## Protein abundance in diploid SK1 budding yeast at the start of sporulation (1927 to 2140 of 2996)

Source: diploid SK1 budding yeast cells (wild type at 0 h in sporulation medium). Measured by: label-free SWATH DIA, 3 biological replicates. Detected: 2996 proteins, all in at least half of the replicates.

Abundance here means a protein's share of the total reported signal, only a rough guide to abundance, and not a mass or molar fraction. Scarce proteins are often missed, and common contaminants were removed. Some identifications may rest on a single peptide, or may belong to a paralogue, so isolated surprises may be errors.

- ECM21 (Protein ECM21); 22 ppm
- RRP15 (Ribosomal RNA-processing protein 15); 22 ppm
- TED1 (Protein TED1); 22 ppm
- c("YKR014C; 22 ppm
- MLP1 (Protein MLP1); 22 ppm
- MEF2 (Ribosome-releasing factor 2, mitochondrial); 22 ppm
- c("YDR011W; 22 ppm
- COX11 (Cytochrome c oxidase assembly protein COX11, mitochondrial); 22 ppm
- CAB3 (Coenzyme A biosynthesis protein 3); 22 ppm
- c("YLR449W; 22 ppm
- c("YCR010C; 22 ppm
- CDC24 (Cell division control protein 24); 21 ppm
- YOS9 (Protein OS-9 homolog); 21 ppm
- c("YNL019C; 21 ppm
- c("YIL146C; 21 ppm
- CKB2 (Casein kinase II subunit beta'); 21 ppm
- RPC53 (DNA-directed RNA polymerase III subunit RPC4); 21 ppm
- PDR11 (ATP-dependent permease PDR11); 21 ppm
- FAP7 (Adenylate kinase isoenzyme 6 homolog FAP7); 21 ppm
- YJR149W (Putative nitronate monooxygenase); 21 ppm
- YDL085C-A (SERF-like protein YDL085C-A); 21 ppm
- RPO31 (DNA-directed RNA polymerase III subunit RPC1); 21 ppm
- IES2 (Ino eighty subunit 2); 21 ppm
- DMA2 (E3 ubiquitin-protein ligase DMA2); 21 ppm
- MRPL51 (Large ribosomal subunit protein mL43); 21 ppm
- YSC84 (Protein YSC84); 21 ppm
- HPM1 (Histidine protein methyltransferase 1); 21 ppm
- TSR2 (Pre-rRNA-processing protein TSR2); 21 ppm
- YPT53 (GTP-binding protein YPT53); 21 ppm
- RIM2 (Mitochondrial pyrimidine nucleotide transporter RIM2); 21 ppm
- IAH1 (Isoamyl acetate-hydrolyzing esterase); 21 ppm
- BDF1 (Bromodomain-containing factor 1); 21 ppm
- UBP14 (Ubiquitin carboxyl-terminal hydrolase 14); 21 ppm
- MTO1 (Mitochondrial translation optimization protein 1); 21 ppm
- PDE1 (3',5'-cyclic-nucleotide phosphodiesterase 1); 21 ppm
- SWI3 (SWI/SNF complex subunit SWI3); 21 ppm
- YPR063C (Uncharacterized protein YPR063C); 21 ppm
- SPO22 (Sporulation-specific protein 22); 21 ppm
- YMC1 (Mitochondrial glycine transporter YMC1); 21 ppm
- c("YDR035W; 21 ppm
- DCP2 (m7GpppN-mRNA hydrolase); 21 ppm
- PDS5 (Sister chromatid cohesion protein PDS5); 21 ppm
- MCT1 (Malonyl CoA-acyl carrier protein transacylase, mitochondrial); 20 ppm
- ALB1 (Ribosome biogenesis protein ALB1); 20 ppm
- ELO2 (Fatty acid elongase 2); 20 ppm
- CGI121 (EKC/KEOPS complex subunit CGI121); 20 ppm
- DIT1 (Spore wall maturation protein DIT1); 20 ppm
- SRP21 (Signal recognition particle subunit SRP21); 20 ppm
- NUP100 (Nucleoporin NUP100/NSP100); 20 ppm
- MNN2 (Alpha-1,2-mannosyltransferase MNN2); 20 ppm
- COX26 (Cytochrome c oxidase subunit 26, mitochondrial); 20 ppm
- CAB4 (Phosphopantetheine adenylyltransferase); 20 ppm
- SPC29 (Spindle pole component 29); 20 ppm
- APN1 (Apurinic-apyrimidinic endonuclease 1); 20 ppm
- c("Q0075; 20 ppm
- YJL133C-A (Uncharacterized protein YJL133C-A); 20 ppm
- DBP8 (ATP-dependent RNA helicase DBP8); 20 ppm
- MRPS12 (Small ribosomal subunit protein uS12m); 20 ppm
- c("YDL021W; 20 ppm
- CIS3 (Cell wall mannoprotein CIS3); 20 ppm
- MET12 (Methylenetetrahydrofolate reductase 1); 20 ppm
- VPS29 (Vacuolar protein sorting-associated protein 29); 20 ppm
- MGM1 (Dynamin-like GTPase MGM1, mitochondrial); 20 ppm
- CTR9 (RNA polymerase-associated protein CTR9); 20 ppm
- AIM10 (Probable proline--tRNA ligase, mitochondrial); 20 ppm
- CMS1 (Protein CMS1); 20 ppm
- CNS1 (Hsp70/Hsp90 co-chaperone CNS1); 20 ppm
- ERP2 (Protein ERP2); 20 ppm
- REC8 (Meiotic recombination protein REC8); 20 ppm
- c("YML106W; 20 ppm
- TY2B-B/TY2B-C/TY2A-C/… (Transposon Ty2-B Gag-Pol polyprotein); 20 ppm
- EPS1 (ER-retained PMA1-suppressing protein 1); 20 ppm
- SLZ1 (Sporulation-specific with a leucine zipper motif protein 1); 20 ppm
- VRP1 (Verprolin); 20 ppm
- c("YFL004W; 19 ppm
- NAM2 (Leucine--tRNA ligase, mitochondrial); 19 ppm
- BRE5 (UBP3-associated protein BRE5); 19 ppm
- YAP1 (AP-1-like transcription factor YAP1); 19 ppm
- RPL31B (Large ribosomal subunit protein eL31B); 19 ppm
- MRPS16 (Small ribosomal subunit protein bS16m); 19 ppm
- c("YOL055C; 19 ppm
- YDR476C (Uncharacterized protein YDR476C); 19 ppm
- c("YDR436W; 19 ppm
- ERV46 (ER-derived vesicles protein ERV46); 19 ppm
- c("YJL106W; 19 ppm
- CAB1 (Pantothenate kinase CAB1); 19 ppm
- MEK1 (Meiosis-specific serine/threonine-protein kinase MEK1); 19 ppm
- TOS1 (Probable circularly permuted 1,3-beta-glucanase TOS1); 19 ppm
- GDE1 (Glycerophosphocholine phosphodiesterase GDE1); 19 ppm
- IES4 (Ino eighty subunit 4); 19 ppm
- SFT2 (Protein transport protein SFT2); 19 ppm
- SXM1 (Importin beta SMX1); 19 ppm
- SSU72 (RNA polymerase II subunit A C-terminal domain phosphatase SSU72); 19 ppm
- KRE6 (Beta-glucan synthesis-associated protein KRE6); 19 ppm
- OMS1 (Methyltransferase OMS1, mitochondrial); 19 ppm
- ARP5 (Actin-related protein 5); 19 ppm
- RGC1 (Regulator of the glycerol channel 1); 19 ppm
- ADH4 (Alcohol dehydrogenase 4); 19 ppm
- TFG1 (Transcription initiation factor IIF subunit alpha); 19 ppm
- ARP4 (Actin-related protein 4); 18 ppm
- ZPS1 (Protein ZPS1); 18 ppm
- FTR1 (Plasma membrane iron permease); 18 ppm
- c("YKL085W; 18 ppm
- HXT3 (Low-affinity glucose transporter HXT3); 18 ppm
- GCD1 (Translation initiation factor eIF2B subunit gamma); 18 ppm
- POS5 (NADH kinase POS5, mitochondrial); 18 ppm
- RPB7 (DNA-directed RNA polymerase II subunit RPB7); 18 ppm
- PXP1 (2-hydroxyacyl-CoA lyase); 18 ppm
- PPX1 (Polyphosphatase); 18 ppm
- TCB2 (Tricalbin-2); 18 ppm
- c("YHR179W; 18 ppm
- CDC36 (General negative regulator of transcription subunit 2); 18 ppm
- IKI3 (Elongator complex protein 1); 18 ppm
- SLG1 (Protein SLG1); 18 ppm
- ERO1 (Endoplasmic oxidoreductin-1); 18 ppm
- PSP1 (Protein PSP1); 18 ppm
- SSO1 (Protein SSO1); 18 ppm
- CCC1 (Protein CCC1); 18 ppm
- c("YIL118W; 18 ppm
- STH1 (Nuclear protein STH1/NPS1); 18 ppm
- ALE1 (Lysophospholipid acyltransferase); 18 ppm
- ATG45 (Autophagy receptor ATG45); 18 ppm
- c("YAR066W; 18 ppm
- MRPL7 (Large ribosomal subunit protein uL5m); 18 ppm
- YML108W (Uncharacterized protein YML108W); 18 ppm
- UTP14 (U3 small nucleolar RNA-associated protein 14); 18 ppm
- ALG13 (UDP-N-acetylglucosamine transferase subunit ALG13); 18 ppm
- MAD2 (Mitotic spindle checkpoint component MAD2); 18 ppm
- CDC73 (Cell division control protein 73); 18 ppm
- ARP7 (Actin-related protein 7); 17 ppm
- RRP14 (Ribosomal RNA-processing protein 14); 17 ppm
- YHR097C (Uncharacterized protein YHR097C); 17 ppm
- LEU2 (3-isopropylmalate dehydrogenase); 17 ppm
- BI2/BI3 (Cytochrome b mRNA maturase bI2); 17 ppm
- ERV14 (ER-derived vesicles protein ERV14); 17 ppm
- TY1B-OL/TY1A-OR/TY1B-OR/… (Transposon Ty1-OL Gag-Pol polyprotein); 17 ppm
- FMP27 (Protein FMP27, mitochondrial); 17 ppm
- YMR074C (Uncharacterized protein YMR074C); 17 ppm
- MSF1 (Phenylalanine--tRNA ligase, mitochondrial); 17 ppm
- PPT1 (Serine/threonine-protein phosphatase T); 17 ppm
- IES6 (Chromatin-remodeling complex subunit IES6); 17 ppm
- SQT1 (Ribosome assembly protein SQT1); 17 ppm
- ENP2 (Ribosome biogenesis protein ENP2); 17 ppm
- PEX30 (Peroxisomal membrane protein PEX30); 17 ppm
- DAP2 (Dipeptidyl aminopeptidase B); 17 ppm
- HAP5 (Transcriptional activator HAP5); 17 ppm
- OST2 (Dolichyl-diphosphooligosaccharide--protein glycosyltransferase subunit OST2); 17 ppm
- TIM17 (Mitochondrial import inner membrane translocase subunit TIM17); 17 ppm
- RRP12 (Ribosomal RNA-processing protein 12); 17 ppm
- YER134C (Putative magnesium-dependent phosphatase YER134C); 17 ppm
- ROT1 (Protein ROT1); 17 ppm
- c("YEL031W; 17 ppm
- VAN1 (Mannan polymerase I complex VAN1 subunit); 17 ppm
- RPB10 (DNA-directed RNA polymerases I, II, and III subunit RPABC5); 17 ppm
- MST1 (Threonine--tRNA ligase, mitochondrial); 17 ppm
- TAE1 (Alpha N-terminal protein methyltransferase 1); 17 ppm
- CEX1 (Cytoplasmic export protein 1); 17 ppm
- EFG1 (rRNA-processing protein EFG1); 17 ppm
- SBH2 (Protein transport protein SBH2); 17 ppm
- UBA2 (Ubiquitin-activating enzyme E1-like); 17 ppm
- HAT2 (Histone acetyltransferase type B subunit 2); 17 ppm
- SIN3 (Transcriptional regulatory protein SIN3); 17 ppm
- CPD1 (2',3'-cyclic-nucleotide 3'-phosphodiesterase); 17 ppm
- SUA5 (Threonylcarbamoyl-AMP synthase); 17 ppm
- YLR225C (Uncharacterized SVF1-like protein YLR225C); 17 ppm
- SEC66 (Translocation protein SEC66); 17 ppm
- KRE33 (RNA cytidine acetyltransferase); 17 ppm
- SRP101 (Signal recognition particle receptor subunit alpha homolog); 17 ppm
- ATG18 (Autophagy-related protein 18); 16 ppm
- YDR461C-A (Uncharacterized protein YDR461C-A); 16 ppm
- CNM67 (Chaotic nuclear migration protein 67); 16 ppm
- WWM1 (WW domain-containing protein WWM1); 16 ppm
- GSH1 (Glutamate--cysteine ligase); 16 ppm
- PNO1 (Pre-rRNA-processing protein PNO1); 16 ppm
- YGL041W-A (Uncharacterized protein YGL041W-A, mitochondrial); 16 ppm
- CWH41 (Mannosyl-oligosaccharide glucosidase); 16 ppm
- SVL3 (Styryl dye vacuolar localization protein 3); 16 ppm
- SPA2 (Protein SPA2); 16 ppm
- BCP1 (Protein BCP1); 16 ppm
- UFD2 (E4 ubiquitin-protein ligase UFD2); 16 ppm
- ATG4 (Cysteine protease ATG4); 16 ppm
- MAK5 (ATP-dependent RNA helicase MAK5); 16 ppm
- EMC1 (ER membrane protein complex subunit 1); 16 ppm
- PTH2 (Peptidyl-tRNA hydrolase 2); 16 ppm
- INM1 (Inositol monophosphatase 1); 16 ppm
- SWS2 (Small ribosomal subunit protein uS13m); 16 ppm
- GCD2 (Translation initiation factor eIF2B subunit delta); 16 ppm
- MAK16 (Protein MAK16); 16 ppm
- c("YGR092W; 16 ppm
- SPS18 (Sporulation protein SPS18); 16 ppm
- c("YDL066W; 16 ppm
- SPR2 (Sorulation-regulated protein 2); 16 ppm
- ENT5 (Epsin-5); 16 ppm
- SLT2 (Mitogen-activated protein kinase SLT2/MPK1); 16 ppm
- CPR2 (Peptidyl-prolyl cis-trans isomerase B); 16 ppm
- ANP1 (Mannan polymerase II complex ANP1 subunit); 16 ppm
- MCD4 (GPI ethanolamine phosphate transferase 1); 16 ppm
- HAP3 (Transcriptional activator HAP3); 16 ppm
- c("YDL161W; 16 ppm
- YIP4 (Protein YIP4); 16 ppm
- JAC1 (J-type co-chaperone JAC1, mitochondrial); 16 ppm
- PTK2 (Serine/threonine-protein kinase PTK2/STK2); 16 ppm
- NUP60 (Nucleoporin NUP60); 15 ppm
- INP52 (Polyphosphatidylinositol phosphatase INP52); 15 ppm
- SDC25 (Putative truncated guanine nucleotide exchange factor SDC25); 15 ppm
- TRM2 (tRNA (uracil(54)-C(5))-methyltransferase); 15 ppm
- PTC1 (Protein phosphatase 2C homolog 1); 15 ppm
- ADP1 (Probable ATP-dependent permease); 15 ppm
- EMW1 (Essential for maintenance of the cell wall protein 1); 15 ppm
- RIM11 (Serine/threonine-protein kinase RIM11/MSD1); 15 ppm
- EFM1 (Protein-lysine N-methyltransferase EFM1); 15 ppm
- c("YIL109C; 15 ppm
- HCA4 (ATP-dependent RNA helicase HCA4); 15 ppm
- MRP13 (Small ribosomal subunit protein mS27); 15 ppm